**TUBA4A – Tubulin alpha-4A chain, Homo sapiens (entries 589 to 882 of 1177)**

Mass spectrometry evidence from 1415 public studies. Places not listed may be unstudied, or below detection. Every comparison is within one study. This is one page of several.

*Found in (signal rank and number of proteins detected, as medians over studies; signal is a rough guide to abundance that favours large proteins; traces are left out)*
- intestine	#1000 of 2400 (2 studies, 870 to 1200)
- dermal fibroblasts	#1500 of 5000 (7 studies, 410 to 2900)
- cerebrospinal fluid	#670 of 1000 (1 study)
- SKOV3-IP1 cells	#1700 of 6300 (1 study)
- ascending colon	#1000 of 2300 (1 study)
- HSB-2 cells	#1200 of 3300 (1 study)
- EA.hy926 cells	#1900 of 7900 (2 studies, 66 to 3700)
- 3D bone model	#1200 of 3300 (1 study)
- iPSC-derived neural stem cells (Homo sapiens with Zika virus)	#830 of 1500 (1 study)
- left atrial appendage	#1000 of 2200 (1 study)
- HPAC cells	#1100 of 2400 (3 studies, 740 to 2000)
- CD34+ hematopoietic stem/progenitor cells	#1800 of 7000 (1 study)
- MM6 cells	#1700 of 5900 (1 study)
- HSMM-C3 cells	#1400 of 4100 (1 study)
- Huh7 cells (Homo sapiens with Severe acute respiratory syndrome coronavirus 2)	#1700 of 5900 (2 studies, 1600 to 1700)
- MDA-MB-435 cells	#1000 of 2000 (1 study)
- urothelial cells (Homo sapiens with BK polyomavirus)	#1900 of 7500 (1 study)
- cardiac organoids	#1600 of 5000 (2 studies, 77 to 3100)
- C-28/I2 cells	#1400 of 3800 (1 study)
- A1847 cells	#1500 of 4400 (1 study)
- LM2 cells	#1900 of 7400 (1 study)
- air-liquid interface bronchial epithelial cultures (Homo sapiens with Rhinovirus C)	#1000 of 1900 (1 study)
- astrocytes (Homo sapiens with Human immunodeficiency virus 1 with Severe acute respiratory syndrome coronavirus 2)	#1700 of 5600 (1 study)
- skin fibroblasts	#1500 of 4300 (8 studies, middle half 1200 to 2000)
- bronchoalveolar lavage fluid	#1300 of 3300 (2 studies, 1300 to 1400)
- HUVEC	#1900 of 6500 (3 studies, 1400 to 2800)
- AML cells	#1800 of 5800 (2 studies, 1400 to 2200)
- pancreatic tumor stroma	#1000 of 1900 (1 study)
- Jurkat cells	#1900 of 6700 (10 studies, middle half 860 to 3800)
- cardiac fibroblasts	#1200 of 2400 (1 study)
- THP-1 cells (Homo sapiens with Semliki Forest virus)	#1600 of 4900 (1 study)
- iPSC-derived cortical neurons	#1700 of 5500 (2 studies, 510 to 3000)
- brown adipocytes	#1300 of 3100 (1 study)
- distal colon	#940 of 1600 (1 study)
- fibroblasts (Homo sapiens with Murine respirovirus)	#2000 of 7300 (1 study)
- NCI-H929 cells	#2200 of 8500 (1 study)
- AC16 cells (Homo sapiens with Severe acute respiratory syndrome coronavirus 2)	#1600 of 4400 (1 study)
- SF188 cells	#1300 of 2800 (1 study)
- pancreatic stroma	#1100 of 2000 (1 study)
- valve interstitial cells	#2100 of 7600 (1 study)
- OE33 cells	#1600 of 4600 (2 studies, 1500 to 1800)
- astrocytes	#1500 of 4000 (3 studies, 1100 to 1500)
- MCF7 and T47D cells	#2100 of 7400 (1 study)
- lymphoblastoid cells	#1500 of 3600 (2 studies, 1200 to 1700)
- mature monocyte-derived dendritic cells (Homo sapiens with human herpesvirus 1)	#1500 of 3800 (1 study)
- BT-549 cells	#1700 of 4800 (3 studies, 18 to 4900)
- proximal colon	#970 of 1600 (1 study)
- triple-negative breast cancer cells	#1200 of 2300 (1 study)
- cytotrophoblast progenitor cells	#1300 of 2900 (1 study)
- HFF-1 cells	#1800 of 5400 (3 studies, 1300 to 3700)
- ovarian clear cell carcinoma cells	#2000 of 6100 (1 study)
- ChiPS4 cells	#1600 of 3900 (1 study)
- BT-474 cells	#1900 of 5800 (4 studies, 580 to 3800)
- dermal lymphatic endothelial cells	#1700 of 4600 (1 study)
- Caco-2 cells (Homo sapiens with Severe acute respiratory syndrome coronavirus 2)	#1800 of 5100 (4 studies, 530 to 3100)
- liver sinusoidal endothelial cells	#2100 of 6800 (1 study)
- iPSC-derived retinal pigment epithelium	#2200 of 7600 (1 study)
- iPSC-derived neural cells	#2300 of 8300 (1 study)
- outer annulus fibrosus	#1000 of 1500 (1 study)
- breast cell lines	#1300 of 2300 (1 study)
- SGBS preadipocytes	#1300 of 2600 (1 study)
- SW480 and SW620 cells	#1600 of 3700 (1 study)
- decidua	#1100 of 1900 (1 study)
- skeletal muscle myotubes	#1500 of 3400 (2 studies, 1000 to 2000)
- 143B cells	#1800 of 4500 (1 study)
- melanoma tumor	#1400 of 2700 (1 study)
- urothelial tumor cells	#1600 of 3700 (1 study)
- monocyte-derived mature dendritic cells (Homo sapiens with Human alphaherpesvirus 2)	#1700 of 3900 (1 study)
- RPE1 cells	#1500 of 3000 (5 studies, 120 to 2100)
- osteosarcoma cells	#2200 of 7100 (1 study)
- terminal ileum	#1000 of 1500 (1 study)
- KM12L4a cells	#2000 of 5600 (1 study)
- lymph node perfusate	#1000 of 1500 (1 study)
- pluripotent stem cells	#2000 of 5600 (1 study)
- NCI-H1650 cells	#1600 of 3300 (1 study)
- hCMEC/D3 cells	#2000 of 5500 (2 studies, 1800 to 2200)
- monocyte-derived mature dendritic cells (Homo sapiens with Human alphaherpesvirus 1)	#1700 of 3900 (1 study)
- HCA2 fibroblasts	#1200 of 2000 (1 study)
- olfactory neuroepithelial cells	#1500 of 2900 (1 study)
- embryonic stem cells	#2400 of 7100 (6 studies, 1300 to 3100)
- iPS cells	#1800 of 3800 (4 studies, 350 to 2500)
- HFFF2 cells (Homo sapiens with Human betaherpesvirus 5)	#2300 of 6800 (1 study)
- RD cells (Homo sapiens with Enterovirus A71)	#1500 of 2600 (1 study)
- HFFF-TERT fibroblasts (Homo sapiens with Human betaherpesvirus 5)	#2500 of 7800 (1 study)
- cortical organoids	#2000 of 4900 (4 studies, 1000 to 3100)
- MRC-5 cells	#2000 of 4700 (2 studies, 1700 to 2400)
- NT2-D1 cells	#2000 of 4800 (1 study)
- NCI-H1568 cells	#2500 of 7200 (1 study)
- endothelial cells	#1500 of 2700 (2 studies, 380 to 2700)
- KYSE-270 cells	#2700 of 8300 (1 study)
- internal thoracic artery endothelial cells	#1600 of 3000 (1 study)
- ABC-1 cells	#1700 of 3300 (1 study)
- iPSC-derived microglia	#2100 of 4800 (2 studies, 2000 to 2200)
- Huh7 cells (Homo sapiens with SARS coronavirus)	#2400 of 6500 (1 study)
- ML-2 cells	#2300 of 5800 (1 study)
- meningioma	#1400 of 2100 (1 study)
- aortic smooth muscle cells	#2200 of 5300 (1 study)
- aortic endothelial cells	#1900 of 3700 (1 study)
- HBLAK cells	#1500 of 2400 (1 study)
- SW1710 cells	#1600 of 2500 (1 study)
- Huh7 xenograft tumor (Homo sapiens with Mus musculus)	#2100 of 4400 (1 study)
- SIG-M5 cells	#2400 of 5800 (1 study)
- JJN-3 cells	#2900 of 8400 (1 study)
- QH cells	#1900 of 3500 (1 study)
- myospheres	#1600 of 2500 (1 study)
- GP2d cells	#2500 of 6200 (1 study)
- Kasumi-1 cells	#2100 of 4200 (1 study)
- MKN cells	#1500 of 2200 (1 study)
- HCCLM3 cells	#2500 of 5800 (1 study)
- HepAD38 cells	#2200 of 4400 (1 study)
- dental pulp stem cells	#2200 of 4400 (1 study)
- Huh7 cells (Homo sapiens with MERS coronavirus)	#2700 of 6900 (1 study)
- glioblastoma primary cells	#1900 of 3200 (1 study)
- stem cell-derived islets	#2300 of 4700 (1 study)
- ALL-SIL cells	#1900 of 3300 (1 study)
- urothelial tumoroids	#2100 of 3800 (1 study)
- KG-1 cells	#2600 of 6000 (1 study)
- foreskin fibroblasts	#2400 of 4900 (2 studies, 350 to 4400)
- mature monocyte-derived dendritic cells (Homo sapiens with human herpesvirus 2)	#2100 of 3800 (1 study)
- bone marrow mesenchymal stem cells	#2500 of 5500 (2 studies, 990 to 4100)
- EOL-1 cells	#2600 of 5900 (1 study)
- RS4;11 cells	#2700 of 5800 (1 study)
- H9 embryonic stem cells	#2400 of 4600 (1 study)
- peripheral blood leukocytes	#2300 of 4100 (1 study)
- brain microvascular endothelial cells	#2500 of 4900 (5 studies, 88 to 3100)
- monocyte-derived mature dendritic cells	#2300 of 3900 (1 study)
- H4 cells	#2600 of 5100 (1 study)
- skin-derived mast cells	#2400 of 4100 (1 study)
- iPSC-derived neuronal cells	#3200 of 7600 (1 study)
- fibroblasts (Homo sapiens with Human betaherpesvirus 5)	#3100 of 6900 (1 study)
- renal proximal tubular epithelial cells	#3300 of 7500 (1 study)
- glioblastoma stem cells	#2200 of 3400 (1 study)
- renal proximal tubular epithelial cells (Homo sapiens with BK polyomavirus)	#3300 of 7500 (1 study)
- acute myeloid leukemia cells	#2500 of 4300 (1 study)
- Tig120 fibroblasts	#2200 of 3500 (1 study)
- bladder cancer cell lines	#2600 of 4900 (1 study)
- MEL202 R625G-DEG cells	#3400 of 7900 (1 study)
- PANC-1 cells	#3200 of 6600 (5 studies, 28 to 3600)
- neural stem cells	#3600 of 8400 (2 studies, 1200 to 6000)
- Ewing sarcoma cells	#3400 of 7300 (1 study)
- Hep3B2.1-7 cells	#3200 of 6600 (1 study)
- mesenchymal stem cells	#3200 of 6300 (3 studies, 510 to 3500)
- mature monocyte-derived dendritic cells	#2500 of 3800 (1 study)
- cancer-associated fibroblasts	#3300 of 6700 (2 studies, 2400 to 4300)
- Hs 578T cells	#3100 of 5500 (1 study)
- KG-1a cells	#3200 of 6000 (1 study)
- embryoid bodies	#2800 of 4700 (1 study)
- stem cell-derived cerebral organoids	#3100 of 5600 (1 study)
- HFF-1 cells (Homo sapiens with Human betaherpesvirus 5)	#3000 of 5100 (1 study)
- iPSC-derived cardiac cells	#3500 of 6800 (1 study)
- PNT1A cells	#3100 of 5300 (1 study)
- OCI-Ly1 cells	#3900 of 7900 (1 study)
- NB1 cells	#4100 of 8300 (2 studies, 3500 to 4600)
- mammary epithelial and breast cancer cell lines	#2900 of 4300 (1 study)
- RC-K8 cells	#4000 of 7800 (1 study)
- ME-1 cells	#3400 of 5800 (1 study)
- osteoblasts	#3900 of 7100 (1 study)
- OCI-AML3 cells	#3800 of 6000 (1 study)
- trophectoderm-like cells	#4700 of 8600 (1 study)
- microglia	#4300 of 7200 (1 study)
- HFFF2 cells	#4300 of 6700 (1 study)
- TIG-3 cells	#4600 of 6700 (1 study)
- TEX cells	#4600 of 6800 (1 study)
- GSC456 glioblastoma stem cells	#4800 of 7000 (1 study)

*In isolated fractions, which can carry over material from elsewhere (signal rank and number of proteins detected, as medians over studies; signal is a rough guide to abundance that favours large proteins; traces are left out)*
- HEK293F cells, cytoplasm	#2 of 5700 (1 study)
- frontal cortex, extracellular matrix	#2 of 900 (1 study)
- retina, extracellular vesicles	#4 of 1300 (1 study)
- placental mesenchymal stromal cells, extracellular vesicles	#4 of 880 (1 study)
- middle frontal gyrus, membranes	#6 of 1700 (1 study)
- P493-6 cells, membranes	#9 of 2700 (1 study)
- subventricular zone, extracellular matrix	#5 of 700 (1 study)
- BLaER1 cells, chromatin	#16 of 4800 (1 study)
- MM.1S cells, cell surface	#14 of 2900 (1 study)
- brain white matter, myelin	#19 of 4600 (1 study)
- BJ fibroblasts, protein aggregates	#16 of 1500 (1 study)
- HD-MB03 cells, nucleus	#21 of 2200 (1 study)
- prefrontal cortex, extracellular vesicles	#13 of 820 (1 study)
- frontal cortex, aggregate-depleted supernatant	#18 of 1500 (1 study)
- hippocampus, extracellular vesicles	#16 of 870 (1 study)
- caudate nucleus, extracellular vesicles	#16 of 840 (1 study)
- NCI-H2081 cells, culture medium	#22 of 1400 (1 study)
- RPE1 cells, DNA-protein cross-links	#30 of 2200 (1 study)
- U2OS cells, nucleus	#36 of 3100 (1 study)
- parietal cortex, extracellular matrix	#16 of 590 (1 study)
- HEK293T cells, microsomes	#57 of 6400 (1 study)
- brain, extracellular matrix	#28 of 1200 (1 study)
- HPDE6-C7 cells, cell-derived extracellular matrix	#20 of 570 (1 study)
- bone marrow, extracellular vesicles	#27 of 950 (1 study)
- H69AR cells, membranes	#26 of 830 (1 study)
- angular gyrus, Sarkosyl-soluble fraction	#60 of 4000 (1 study)
- MDA-MB-231 cells, exosomes	#22 of 530 (1 study)
- HEK293 cells, polysome fractions 9-10	#55 of 2900 (1 study)
- T cells, extracellular vesicles	#26 of 560 (1 study)
- kidney tubulointerstitium, extracellular matrix-enriched fraction	#44 of 1500 (1 study)
- bronchial epithelial cells, mucus	#77 of 4000 (1 study)
- frontal cortex, sarkosyl-insoluble fraction	#57 of 2100 (1 study)
- HCT116 cells, extracellular vesicles	#31 of 630 (1 study)
- cerebral cortex, insoluble fraction	#44 of 1200 (1 study)
- C91/PL cells, virions (Homo sapiens with Human T-lymphotropic virus 1)	#61 of 2100 (1 study)
- Expi293F cells, extracellular vesicles	#73 of 2900 (1 study)
- HCC4018 cells, culture medium	#54 of 1500 (1 study)
- DOK cells, migrasomes	#71 of 2300 (1 study)
- nasal epithelial cells, mucus	#95 of 4000 (1 study)
- MRC-5 cells, membranes	#45 of 870 (1 study)
- HEK293F cells, nucleus	#110 of 5100 (1 study)
- rhabdomyosarcoma cells, membranes	#120 of 4500 (1 study)
- platelets, extracellular vesicles	#42 of 570 (2 studies, 29 to 54)
- SiHa cells, cytoplasm	#81 of 2200 (1 study)
- hippocampus, extracellular matrix	#40 of 500 (1 study)
- breast cancer cell lines, culture medium	#72 of 1500 (1 study)
- IMR-90 cells, insoluble fraction	#160 of 7300 (1 study)
- T128 cells, cell surface	#100 of 2800 (1 study)
- white matter, extracellular vesicles	#120 of 3500 (1 study)
- cerebral cortex, synaptosomes	#60 of 840 (1 study)
- liver, RIPA-insoluble fraction	#82 of 1600 (1 study)
- engineered vascular tissue, soluble extract	#190 of 8100 (1 study)
- engineered vascular tissue, ECM-enriched extract (guanidine)	#190 of 7800 (1 study)
- HIPEC cells, extracellular vesicles (Homo sapiens with Human betaherpesvirus 5)	#100 of 2300 (1 study)
- substantia nigra, synaptosomes	#72 of 1100 (1 study)
- HEK293 cells, polysome fractions 11-20	#110 of 2300 (1 study)
- platelets, secretome	#100 of 1900 (1 study)
- frontal cortex, high-speed pellet	#80 of 1100 (1 study)
- keratinocytes, culture medium	#89 of 1200 (1 study)
- HIPEC cells, extracellular vesicles	#130 of 2200 (1 study)
- SK-MEL-147 cells, extracellular vesicles	#61 of 500 (1 study)
- HBEC34-KT cells, culture medium	#100 of 1400 (1 study)
- cerebral cortex, microvessels	#220 of 6100 (1 study)
- AGS cells, extracellular vesicles (Homo sapiens with Helicobacter pylori)	#120 of 1600 (1 study)
- Jurkat cells, extracellular vesicles	#120 of 1600 (1 study)
- prefrontal cortex, extracellular matrix	#56 of 350 (1 study)
- medulloblastoma cell lines, extracellular vesicles	#41 of 180 (1 study)
- LNCaP cells, extracellular vesicles	#190 of 3800 (1 study)
- lung scaffold, decellularized extracellular matrix	#68 of 480 (1 study)
- MDA-MB-231 cells, extracellular vesicles	#120 of 1400 (4 studies, 35 to 500)
- cingulate gyrus, sarkosyl-insoluble fraction	#110 of 1100 (1 study)
- substantia nigra, neuromelanin granules	#140 of 1800 (1 study)
- retina, lysis buffer extract	#240 of 4400 (1 study)
- ARH-77 cells, cell surface	#180 of 2500 (1 study)
- blood plasma, HDL	#51 of 200 (1 study)
- cerebellum, extracellular matrix	#78 of 390 (1 study)
- retina, RIPA buffer extract	#280 of 4600 (1 study)
- MCF-7 cells, extracellular vesicles	#190 of 2000 (3 studies, 120 to 520)
- kidney organoids, extracellular matrix	#260 of 3500 (1 study)
- blood plasma, extracellular vesicles	#130 of 930 (8 studies, middle half 57 to 170)
- glomerulus, extracellular matrix-enriched fraction	#140 of 1100 (1 study)
- spinal cord, insoluble fraction	#120 of 690 (1 study)
- SupT1 cells, virions (Homo sapiens with Human immunodeficiency virus 1)	#92 of 370 (1 study)
- ARPE-19 cells, extracellular vesicles	#200 of 1700 (1 study)
- PC-3 cells, extracellular vesicles	#290 of 3600 (1 study)
- pancreatic cells, culture medium	#96 of 370 (1 study)
- MDA-MB-231 cells, culture medium	#220 of 1900 (2 studies, 20 to 410)
- JEG-3 cells, extracellular vesicles	#200 of 1600 (1 study)
- JEG-3 cells, extracellular vesicles (Homo sapiens with Zika virus)	#200 of 1600 (1 study)
- AGS cells, extracellular vesicles	#200 of 1400 (1 study)
- fibroblasts, cytosol (Homo sapiens with Murine respirovirus)	#410 of 5900 (1 study)
- kidney organoids, cellular fraction	#340 of 4100 (1 study)
- neutrophils, cytosol	#210 of 1500 (1 study)
- skin, amyloid fibril extract	#230 of 1900 (1 study)
- MHCC97L cells, extracellular vesicles	#210 of 1500 (1 study)
- 16HBE14o- cells, microvesicles	#340 of 3800 (1 study)
- OE21 cells, culture medium	#190 of 1200 (1 study)
- PANC-1 cells, extracellular vesicles	#280 of 2500 (1 study)
- fibroblasts, cytosol	#430 of 6100 (1 study)
- brain microvascular endothelial cells, extracellular vesicles	#270 of 2200 (2 studies, 190 to 340)
- HEK293T cells, extracellular vesicles	#330 of 3400 (2 studies, 65 to 590)
- prefrontal cortex, large extracellular vesicles	#180 of 1100 (1 study)
- HepaRG cells, culture medium	#140 of 640 (1 study)
- HCT116 cells, membranes	#290 of 2400 (1 study)
- 16HBE14o- cells, extracellular vesicles	#170 of 830 (1 study)
- pancreatic cancer cell lines, cell surface	#360 of 3600 (1 study)
- K562 cells, lysosomal insoluble fraction	#360 of 3600 (1 study)
- A549 cells, early endosomes (Homo sapiens with Influenza A virus)	#550 of 7400 (1 study)
- HEK293 cells, extracellular vesicles	#180 of 770 (1 study)
- endometrial tumor, extracellular vesicles	#200 of 900 (1 study)
- A549 cells, late endosomes (Homo sapiens with Influenza A virus)	#560 of 7200 (1 study)
- K562 cells, extracellular vesicles	#280 of 1700 (2 studies, 8 to 540)
- AMO-1 cells, cell surface	#350 of 2600 (3 studies, 18 to 610)
- blood plasma, depleted of abundant proteins	#380 of 3000 (3 studies, 27 to 400)
- seminal plasma, extracellular vesicles	#330 of 2200 (1 study)
- SK-OV-3 cells, extracellular vesicles	#240 of 1200 (1 study)
- A549 cells, culture medium	#380 of 2900 (2 studies, 180 to 580)
- brain, total lysate	#240 of 1100 (1 study)
- MHCCLM3 cells, extracellular vesicles	#280 of 1500 (1 study)
- dermal fibroblasts, extracellular matrix	#270 of 1400 (1 study)
- A3.01 cells, extracellular vesicles	#200 of 770 (1 study)
- coronary artery endothelial cells, nucleus	#250 of 1200 (1 study)
- MIHA cells, extracellular vesicles	#320 of 1800 (1 study)
- 16HBE14o- cells, microvesicles (Homo sapiens with Mycobacteroides abscessus)	#510 of 4500 (1 study)
- iPSC-derived astrocytes, extracellular vesicles (Homo sapiens with JC polyomavirus)	#470 of 3600 (1 study)
- SW480 cells, culture medium	#550 of 5100 (1 study)
- virions (Zaire ebolavirus with Homo sapiens)	#450 of 3300 (1 study)
- pancreatic cancer cells, culture medium	#290 of 1300 (1 study)
- brain, sarkosyl-insoluble fraction	#400 of 2500 (1 study)
- NCI-H358 cells in decellularized lung scaffold, extracellular matrix extract (Homo sapiens with Rattus norvegicus)	#450 of 3000 (1 study)